Protein content of human liver biopsies from a steatotic liver disease cohort [1-275 of 6053]

Liver biopsies were taken from adults being studied for metabolic dysfunction-associated steatotic liver disease (MASLD), in which fat builds up in hepatocytes and can progress to inflammation and fibrosis. The tissue was lysed, digested and measured by data-independent acquisition mass spectrometry against a liver-specific spectral library. Samples from the whole cohort are combined here to describe what the liver contains overall.

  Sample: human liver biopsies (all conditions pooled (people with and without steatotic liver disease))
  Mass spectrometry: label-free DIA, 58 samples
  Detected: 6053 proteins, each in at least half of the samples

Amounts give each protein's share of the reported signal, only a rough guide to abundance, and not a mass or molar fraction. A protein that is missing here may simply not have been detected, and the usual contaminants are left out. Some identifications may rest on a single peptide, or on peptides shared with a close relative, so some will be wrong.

  ADH1C, Alcohol dehydrogenase 1C [P00326]	3%
  FABP1, Fatty acid-binding protein, liver [P07148]	1.9%
  ACTG1, Actin, cytoplasmic 2 [P63261]	1.9%
  CPS1, Carbamoyl-phosphate synthase [ammonia], mitochondrial [P31327]	1.6%
  ALB, Albumin [P02768]	1.6%
  HBB, Hemoglobin subunit beta [P68871]	1.3%
  H4C1, Histone H4 [P62805]	1.3%
  CES1, Liver carboxylesterase 1 [P23141]	1.2%
  ADH4, All-trans-retinol dehydrogenase [NAD(+)] ADH4 [P08319]	1.2%
  HBA1, Hemoglobin subunit alpha [P69905]	1.1%
  GSTA1, Glutathione S-transferase A1 [P08263]	1.1%
  ALDH2, Aldehyde dehydrogenase, mitochondrial [P05091]	1%
  ALDOB, Fructose-bisphosphate aldolase B [P05062]	1%
  ADH1B, All-trans-retinol dehydrogenase [NAD(+)] ADH1B [P00325]	0.92%
  HMGCS2, Hydroxymethylglutaryl-CoA synthase, mitochondrial [P54868]	0.85%
  H2BC5, Histone H2B type 1-D [P58876]	0.67%
  ADH7, All-trans-retinol dehydrogenase [NAD(+)] ADH7 [P40394]	0.63%
  ATP5F1A, ATP synthase F(1) complex subunit alpha, mitochondrial [P25705]	0.61%
  AGXT, Alanine--glyoxylate aminotransferase [P21549]	0.61%
  IGHG1, Immunoglobulin heavy constant gamma 1 [P01857]	0.56%
  FBP1, Fructose-1,6-bisphosphatase 1 [P09467]	0.53%
  ACAA2, 3-ketoacyl-CoA thiolase, mitochondrial [P42765]	0.52%
  ALDH1A1, Aldehyde dehydrogenase 1A1 [P00352]	0.5%
  EPHX1, Epoxide hydrolase 1 [P07099]	0.49%
  ADH1A, Alcohol dehydrogenase 1A [P07327]	0.45%
  H3C15, Histone H3.2 [Q71DI3]	0.42%
  BHMT, Betaine--homocysteine S-methyltransferase 1 [Q93088]	0.41%
  CTSD, Cathepsin D [P07339]	0.38%
  ACTBL2, Beta-actin-like protein 2 [Q562R1]	0.38%
  GAPDH, Glyceraldehyde-3-phosphate dehydrogenase [P04406]	0.37%
  H2AC11/H2AC12/H2AC14, Histone H2A type 1 [P0C0S8]	0.36%
  ALDOC, Fructose-bisphosphate aldolase C [P09972]	0.35%
  CAT, Catalase [P04040]	0.35%
  ACAT1, Acetyl-CoA acetyltransferase, mitochondrial [P24752]	0.34%
  PRDX1, Peroxiredoxin-1 [Q06830]	0.34%
  PRDX6, Peroxiredoxin-6 [P30041]	0.33%
  LDHA, L-lactate dehydrogenase A chain [P00338]	0.33%
  HBD, Hemoglobin subunit delta [P02042]	0.31%
  ACSL1, Long-chain-fatty-acid--CoA ligase 1 [P33121]	0.31%
  DCXR, L-xylulose reductase [Q7Z4W1]	0.3%
  H1-2, Histone H1.2 [P16403]	0.3%
  TF, Serotransferrin [P02787]	0.29%
  ECHS1, Enoyl-CoA hydratase, mitochondrial [P30084]	0.28%
  RDH16, Retinol dehydrogenase 16 [O75452]	0.27%
  HADHB, Trifunctional enzyme subunit beta, mitochondrial [P55084]	0.27%
  CES1P1, Putative inactive carboxylesterase 4 [Q9UKY3]	0.27%
  AKR1C3, Aldo-keto reductase family 1 member C3 [P42330]	0.26%
  UGP2, UTP--glucose-1-phosphate uridylyltransferase [Q16851]	0.26%
  PCK2, Phosphoenolpyruvate carboxykinase [GTP], mitochondrial [Q16822]	0.26%
  ARG1, Arginase-1 [P05089]	0.26%
  KRT8, Keratin, type II cytoskeletal 8 [P05787]	0.26%
  IGHG2, Immunoglobulin heavy constant gamma 2 [P01859]	0.26%
  TST, Thiosulfate sulfurtransferase [Q16762]	0.26%
  FTCD, Formimidoyltransferase-cyclodeaminase [O95954]	0.26%
  P4HB, Protein disulfide-isomerase [P07237]	0.26%
  ATP5F1B, ATP synthase F(1) complex subunit beta, mitochondrial [P06576]	0.25%
  ALDH4A1, Delta-1-pyrroline-5-carboxylate dehydrogenase, mitochondrial [P30038]	0.25%
  LTN1, E3 ubiquitin-protein ligase listerin [O94822]	0.25%
  ALDH6A1, Methylmalonate-semialdehyde/malonate-semialdehyde dehydrogenase [acylating], mitochondrial [Q02252]	0.25%
  GSTA2, Glutathione S-transferase A2 [P09210]	0.25%
  SELENBP1, Methanethiol oxidase [Q13228]	0.25%
  IDH1, Isocitrate dehydrogenase [NADP] cytoplasmic [O75874]	0.24%
  PGM1, Phosphoglucomutase-1 [P36871]	0.24%
  FAH, Fumarylacetoacetase [P16930]	0.23%
  HSP90B1, Endoplasmin [P14625]	0.23%
  ANXA6, Annexin A6 [P08133]	0.23%
  EEF1A1, Elongation factor 1-alpha 1 [P68104]	0.23%
  RPS27A, Ubiquitin-ribosomal protein eS31 fusion protein [P62979]	0.22%
  SOD1, Superoxide dismutase [Cu-Zn] [P00441]	0.22%
  AKR1C4, Aldo-keto reductase family 1 member C4 [P17516]	0.22%
  GLUD1, Glutamate dehydrogenase 1, mitochondrial [P00367]	0.21%
  TPI1, Triosephosphate isomerase [P60174]	0.21%
  HBG1, Hemoglobin subunit gamma-1 [P69891]	0.21%
  FTL, Ferritin light chain [P02792]	0.21%
  CYB5A, Cytochrome b5 [P00167]	0.2%
  MDH2, Malate dehydrogenase, mitochondrial [P40926]	0.2%
  IGLC2, Immunoglobulin lambda constant 2 [P0DOY2]	0.2%
  ETNPPL, Ethanolamine-phosphate phospho-lyase [Q8TBG4]	0.2%
  ENO1, Alpha-enolase [P06733]	0.19%
  HADH, Hydroxyacyl-coenzyme A dehydrogenase, mitochondrial [Q16836]	0.19%
  PEBP1, Phosphatidylethanolamine-binding protein 1 [P30086]	0.19%
  GSTO1, Glutathione S-transferase omega-1 [P78417]	0.19%
  ACOT7, Cytosolic acyl coenzyme A thioester hydrolase [O00154]	0.19%
  GATM, Glycine amidinotransferase, mitochondrial [P50440]	0.18%
  DECR1, 2,4-dienoyl-CoA reductase [(3E)-enoyl-CoA-producing], mitochondrial [Q16698]	0.18%
  MTHFD1, C-1-tetrahydrofolate synthase, cytoplasmic [P11586]	0.18%
  AHNAK2, Protein AHNAK2 [Q8IVF2]	0.18%
  HSPD1, 60 kDa heat shock protein, mitochondrial [P10809]	0.18%
  HSPA5, Endoplasmic reticulum chaperone BiP [P11021]	0.18%
  SPG11, Spatacsin [Q96JI7]	0.18%
  PPIA, Peptidyl-prolyl cis-trans isomerase A [P62937]	0.17%
  HSP90AB1, Heat shock protein HSP 90-beta [P08238]	0.17%
  ETFB, Electron transfer flavoprotein subunit beta [P38117]	0.17%
  PRDX3, Thioredoxin-dependent peroxide reductase, mitochondrial [P30048]	0.17%
  UGT2B7, UDP-glucuronosyltransferase 2B7 [P16662]	0.17%
  HSD17B6, 17-beta-hydroxysteroid dehydrogenase type 6 [O14756]	0.16%
  ALDH1L1, Cytosolic 10-formyltetrahydrofolate dehydrogenase [O75891]	0.16%
  TGFBR2, TGF-beta receptor type-2 [P37173]	0.16%
  RIDA, 2-iminobutanoate/2-iminopropanoate deaminase [P52758]	0.16%
  ASS1, Argininosuccinate synthase [P00966]	0.16%
  ADH6, Alcohol dehydrogenase 6 [P28332]	0.16%
  ATP5PO, ATP synthase peripheral stalk subunit OSCP, mitochondrial [P48047]	0.16%
  CA2, Carbonic anhydrase 2 [P00918]	0.16%
  COL3A1, Collagen alpha-1(III) chain [P02461]	0.16%
  MT-CO2, Cytochrome c oxidase subunit 2 [P00403]	0.16%
  SORD, Sorbitol dehydrogenase [Q00796]	0.16%
  FBP2, Fructose-1,6-bisphosphatase isozyme 2 [O00757]	0.16%
  PFN1, Profilin-1 [P07737]	0.15%
  PRDX2, Peroxiredoxin-2 [P32119]	0.15%
  ABAT, 4-aminobutyrate aminotransferase, mitochondrial [P80404]	0.15%
  FASN, Fatty acid synthase [P49327]	0.15%
  ENO2, Gamma-enolase [P09104]	0.15%
  ACTA2, Actin, aortic smooth muscle [P62736]	0.15%
  HSP90B2P, Putative endoplasmin-like protein [Q58FF3]	0.15%
  HPD, 4-hydroxyphenylpyruvate dioxygenase [P32754]	0.15%
  PDIA3, Protein disulfide-isomerase A3 [P30101]	0.15%
  ALDH9A1, 4-trimethylaminobutyraldehyde dehydrogenase [P49189]	0.14%
  MGAT4B, Alpha-1,3-mannosyl-glycoprotein 4-beta-N-acetylglucosaminyltransferase B [Q9UQ53]	0.14%
  GOT2, Aspartate aminotransferase, mitochondrial [P00505]	0.14%
  IDH2, Isocitrate dehydrogenase [NADP], mitochondrial [P48735]	0.14%
  ANKRD17, Ankyrin repeat domain-containing protein 17 [O75179]	0.14%
  MYO9B, Unconventional myosin-IXb [Q13459]	0.14%
  RPL27A, Large ribosomal subunit protein uL15 [P46776]	0.14%
  SHMT1, Serine hydroxymethyltransferase, cytosolic [P34896]	0.14%
  PKLR, Pyruvate kinase PKLR [P30613]	0.14%
  CRYZ, Quinone oxidoreductase [Q08257]	0.14%
  PHGDH, D-3-phosphoglycerate dehydrogenase [O43175]	0.13%
  PPIB, Peptidyl-prolyl cis-trans isomerase B [P23284]	0.13%
  GOT1, Aspartate aminotransferase, cytoplasmic [P17174]	0.13%
  CNDP2, Cytosolic non-specific dipeptidase [Q96KP4]	0.13%
  AKAP9, A-kinase anchor protein 9 [Q99996]	0.13%
  AASDH, Beta-alanine-activating enzyme [Q4L235]	0.13%
  AKR1A1, Aldo-keto reductase family 1 member A1 [P14550]	0.13%
  AIFM1, Apoptosis-inducing factor 1, mitochondrial [O95831]	0.13%
  CALR, Calreticulin [P27797]	0.13%
  SCP2, Sterol carrier protein 2 [P22307]	0.13%
  SMARCD1, SWI/SNF-related matrix-associated actin-dependent regulator of chromatin subfamily D member 1 [Q96GM5]	0.13%
  ENO3, Beta-enolase [P13929]	0.13%
  UGT2B10, UDP-glucuronosyltransferase 2B10 [P36537]	0.13%
  ACSM2B, Acyl-coenzyme A synthetase ACSM2B, mitochondrial [Q68CK6]	0.12%
  BAAT, Bile acid-CoA:amino acid N-acyltransferase [Q14032]	0.12%
  RNASE4, Ribonuclease 4 [P34096]	0.12%
  PTMS, Parathymosin [P20962]	0.12%
  ASL, Argininosuccinate lyase [P04424]	0.12%
  APOA1, Apolipoprotein A-I [P02647]	0.12%
  PDIA4, Protein disulfide-isomerase A4 [P13667]	0.12%
  PDIA6, Protein disulfide-isomerase A6 [Q15084]	0.12%
  HP, Haptoglobin [P00738]	0.12%
  TGM2, Protein-glutamine gamma-glutamyltransferase 2 [P21980]	0.11%
  KRT18, Keratin, type I cytoskeletal 18 [P05783]	0.11%
  TUBB4B, Tubulin beta-4B chain [P68371]	0.11%
  CBR1, Carbonyl reductase [NADPH] 1 [P16152]	0.11%
  ACAA1, 3-ketoacyl-CoA thiolase, peroxisomal [P09110]	0.11%
  PYGL, Glycogen phosphorylase, liver form [P06737]	0.11%
  HSPA9, Stress-70 protein, mitochondrial [P38646]	0.11%
  FMO4, Dimethylaniline monooxygenase [N-oxide-forming] 4 [P31512]	0.11%
  ACADM, Medium-chain specific acyl-CoA dehydrogenase, mitochondrial [P11310]	0.11%
  PARK7, Parkinson disease protein 7 [Q99497]	0.11%
  EEF2, Elongation factor 2 [P13639]	0.11%
  OTC, Ornithine transcarbamylase, mitochondrial [P00480]	0.11%
  ETFA, Electron transfer flavoprotein subunit alpha, mitochondrial [P13804]	0.11%
  GPD1, Glycerol-3-phosphate dehydrogenase [NAD(+)], cytoplasmic [P21695]	0.11%
  TUBA1B, Tubulin alpha-1B chain [P68363]	0.11%
  ARHGAP9, Rho GTPase-activating protein 9 [Q9BRR9]	0.11%
  EHHADH, Peroxisomal bifunctional enzyme [Q08426]	0.11%
  RPSA, Small ribosomal subunit protein uS2 [P08865]	0.11%
  UGT2B4, UDP-glucuronosyltransferase 2B4 [P06133]	0.11%
  RHPN2, Rhophilin-2 [Q8IUC4]	0.11%
  CTSZ, Cathepsin Z [Q9UBR2]	0.11%
  FH, Fumarate hydratase, mitochondrial [P07954]	0.11%
  NADK2, NAD kinase 2, mitochondrial [Q4G0N4]	0.1%
  HADHA, Trifunctional enzyme subunit alpha, mitochondrial [P40939]	0.1%
  SLC25A5, ADP/ATP translocase 2 [P05141]	0.1%
  LMNA, Prelamin-A/C [P02545]	0.1%
  PPAN, Suppressor of SWI4 1 homolog [Q9NQ55]	0.1%
  SULT1A1, Sulfotransferase 1A1 [P50225]	0.099%
  VIM, Vimentin [P08670]	0.099%
  ACAT2, Acetyl-CoA acetyltransferase, cytosolic [Q9BWD1]	0.099%
  RARRES2, Retinoic acid receptor responder protein 2 [Q99969]	0.098%
  TRANK1, TPR and ankyrin repeat-containing protein 1 [O15050]	0.097%
  PTGR1, Prostaglandin reductase 1 [Q14914]	0.097%
  GRHPR, Glyoxylate reductase/hydroxypyruvate reductase [Q9UBQ7]	0.097%
  KHK, Ketohexokinase [P50053]	0.096%
  SDHB, Succinate dehydrogenase [ubiquinone] iron-sulfur subunit, mitochondrial [P21912]	0.095%
  TRIP12, E3 ubiquitin-protein ligase TRIP12 [Q14669]	0.095%
  EEF1A2, Elongation factor 1-alpha 2 [Q05639]	0.094%
  CBLN4, Cerebellin-4 [Q9NTU7]	0.094%
  HSD17B4, Peroxisomal multifunctional enzyme type 2 [P51659]	0.094%
  IGHA1, Immunoglobulin heavy constant alpha 1 [P01876]	0.092%
  NIPSNAP1, Protein NipSnap homolog 1 [Q9BPW8]	0.092%
  ECH1, Delta(3,5)-Delta(2,4)-dienoyl-CoA isomerase, mitochondrial [Q13011]	0.091%
  GSTM1, Glutathione S-transferase Mu 1 [P09488]	0.091%
  RPN1, Dolichyl-diphosphooligosaccharide--protein glycosyltransferase subunit 1 [P04843]	0.09%
  FMO3, Flavin-containing monooxygenase 3 [P31513]	0.09%
  SDHA, Succinate dehydrogenase [ubiquinone] flavoprotein subunit, mitochondrial [P31040]	0.09%
  MAT1A, S-adenosylmethionine synthase isoform type-1 [Q00266]	0.09%
  AKR1D1, Aldo-keto reductase family 1 member D1 [P51857]	0.089%
  GLYAT, Glycine N-acyltransferase [Q6IB77]	0.089%
  ALDH5A1, Succinate-semialdehyde dehydrogenase, mitochondrial [P51649]	0.089%
  RPL22, Large ribosomal subunit protein eL22 [P35268]	0.089%
  ACADVL, Very long-chain specific acyl-CoA dehydrogenase, mitochondrial [P49748]	0.089%
  LAS1L, Ribosomal biogenesis protein LAS1L [Q9Y4W2]	0.089%
  CTSB, Cathepsin B [P07858]	0.088%
  SHMT2, Serine hydroxymethyltransferase, mitochondrial [P34897]	0.088%
  H1-0, Histone H1.0 [P07305]	0.088%
  ACADS, Short-chain specific acyl-CoA dehydrogenase, mitochondrial [P16219]	0.086%
  DPYS, Dihydropyrimidinase [Q14117]	0.085%
  ACOT2, Acyl-coenzyme A thioesterase 2, mitochondrial [P49753]	0.085%
  H2BC20P/H2BC19P, Putative histone H2B type 2-C [Q6DN03]	0.085%
  SMTN, Smoothelin [P53814]	0.084%
  UGT2B15, UDP-glucuronosyltransferase 2B15 [P54855]	0.084%
  RPS18, Small ribosomal subunit protein uS13 [P62269]	0.084%
  SERPINA1, Alpha-1-antitrypsin [P01009]	0.083%
  ATP5PB, ATP synthase peripheral stalk subunit b, mitochondrial [P24539]	0.083%
  COL1A1, Collagen alpha-1(I) chain [P02452]	0.083%
  TALDO1, Transaldolase [P37837]	0.082%
  PHB1, Prohibitin 1 [P35232]	0.082%
  ATP5F1C, ATP synthase F(1) complex subunit gamma, mitochondrial [P36542]	0.082%
  CYP1A2, Cytochrome P450 1A2 [P05177]	0.082%
  MPST, 3-mercaptopyruvate sulfurtransferase [P25325]	0.082%
  VPS52, Vacuolar protein sorting-associated protein 52 homolog [Q8N1B4]	0.082%
  IGKC, Immunoglobulin kappa constant [P01834]	0.082%
  RPS16, Small ribosomal subunit protein uS9 [P62249]	0.081%
  MIF, Macrophage migration inhibitory factor [P14174]	0.08%
  NAPRT, Nicotinate phosphoribosyltransferase [Q6XQN6]	0.08%
  GSTA3, Glutathione S-transferase A3 [Q16772]	0.08%
  USP34, Ubiquitin carboxyl-terminal hydrolase 34 [Q70CQ2]	0.079%
  ACY1, Aminoacylase-1 [Q03154]	0.079%
  PRXL2B, Prostamide/prostaglandin F synthase [Q8TBF2]	0.079%
  SFXN1, Sideroflexin-1 [Q9H9B4]	0.079%
  ACOT13, Acyl-coenzyme A thioesterase 13 [Q9NPJ3]	0.078%
  ABHD14B, Putative protein-lysine deacylase ABHD14B [Q96IU4]	0.077%
  PARPBP, PCNA-interacting partner [Q9NWS1]	0.077%
  PGRMC1, Membrane-associated progesterone receptor component 1 [O00264]	0.077%
  PC, Pyruvate carboxylase, mitochondrial [P11498]	0.077%
  CHMP2B, Charged multivesicular body protein 2b [Q9UQN3]	0.077%
  TKFC, Triokinase/FMN cyclase [Q3LXA3]	0.077%
  CLGN, Calmegin [O14967]	0.076%
  ADH5, Alcohol dehydrogenase class-3 [P11766]	0.076%
  AGL, Glycogen debranching enzyme [P35573]	0.076%
  TMED1, Transmembrane emp24 domain-containing protein 1 [Q13445]	0.075%
  ALAD, Delta-aminolevulinic acid dehydratase [P13716]	0.075%
  PPM1E, Protein phosphatase 1E [Q8WY54]	0.075%
  HAO1, 2-Hydroxyacid oxidase 1 [Q9UJM8]	0.075%
  CYB5R3, NADH-cytochrome b5 reductase 3 [P00387]	0.073%
  UQCRC1, Cytochrome b-c1 complex subunit 1, mitochondrial [P31930]	0.073%
  TMT1A, Thiol S-methyltransferase TMT1A [Q9H8H3]	0.073%
  PHB2, Prohibitin-2 [Q99623]	0.073%
  AFTPH, Aftiphilin [Q6ULP2]	0.073%
  NCL, Nucleolin [P19338]	0.073%
  HMGCL, Hydroxymethylglutaryl-CoA lyase, mitochondrial [P35914]	0.073%
  TUFM, Elongation factor Tu, mitochondrial [P49411]	0.072%
  HPX, Hemopexin [P02790]	0.072%
  PBLD, Phenazine biosynthesis-like domain-containing protein [P30039]	0.071%
  CYP4A11, Cytochrome P450 4A11 [Q02928]	0.071%
  UTP4, U3 small nucleolar RNA-associated protein 4 homolog [Q969X6]	0.071%
  RPL14, Large ribosomal subunit protein eL14 [P50914]	0.07%
  NNT, NAD(P) transhydrogenase, mitochondrial [Q13423]	0.07%
  CANX, Calnexin [P27824]	0.07%
  AHCY, Adenosylhomocysteinase [P23526]	0.069%
  LAP3, Cytosol aminopeptidase [P28838]	0.069%
  AK2, Adenylate kinase 2, mitochondrial [P54819]	0.069%
  BDH1, D-beta-hydroxybutyrate dehydrogenase, mitochondrial [Q02338]	0.069%
  HSPA8, Heat shock cognate 71 kDa protein [P11142]	0.068%
  GPT, Alanine aminotransferase 1 [P24298]	0.068%
  ALDH3A2, Aldehyde dehydrogenase family 3 member A2 [P51648]	0.068%
  ODAD3, Outer dynein arm-docking complex subunit 3 [A5D8V7]	0.068%
  ERICH5, Glutamate-rich protein 5 [Q6P6B1]	0.068%
  QDPR, Dihydropteridine reductase [P09417]	0.067%
  SLC25A1, Tricarboxylate transport protein, mitochondrial [P53007]	0.067%
  CYP2C9, Cytochrome P450 2C9 [P11712]	0.066%
  HNMT, Histamine N-methyltransferase [P50135]	0.066%
  PGK1, Phosphoglycerate kinase 1 [P00558]	0.066%
  RPL27, Large ribosomal subunit protein eL27 [P61353]	0.066%
  C11orf54, Ester hydrolase C11orf54 [Q9H0W9]	0.065%

Hepatocyte metabolism dominates the top: alcohol dehydrogenases (ADH1A, ADH1B, ADH1C, ADH4), the urea-cycle enzyme CPS1, liver fatty acid-binding protein FABP1, carboxylesterase CES1 and the ketogenic enzyme HMGCS2 all rank highly. Hemoglobin chains are prominent because biopsies contain blood, while albumin and transferrin are made and secreted by hepatocytes themselves.